**Drosophila melanogaster CG6455 (MICOS complex subunit MIC60)**

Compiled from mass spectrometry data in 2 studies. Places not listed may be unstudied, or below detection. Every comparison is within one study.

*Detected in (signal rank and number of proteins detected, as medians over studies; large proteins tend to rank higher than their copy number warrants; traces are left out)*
• male accessory gland  rank 63 of 1500 (1 study)
• whole body  rank 290 of 3100 (1 study)
• female reproductive tract  rank 220 of 1700 (1 study)